TMEM11, transmembrane protein 11, Equus caballus [ENSECAP00000002427]

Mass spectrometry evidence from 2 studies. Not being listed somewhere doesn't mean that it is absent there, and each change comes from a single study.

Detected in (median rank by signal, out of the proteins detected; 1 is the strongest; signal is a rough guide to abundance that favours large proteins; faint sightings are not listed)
* superficial digital flexor tendon | rank 2100 of 4600 (1 study)
* deep digital flexor tendon | rank 2000 of 3900 (1 study)
* left ventricle | rank 2400 of 4500 (1 study)
* common digital extensor tendon | rank 2300 of 3800 (1 study)
* right atrium | rank 2600 of 4800 (1 study)
* right ventricle | rank 2900 of 4600 (1 study)
* left atrium | rank 3000 of 4500 (1 study)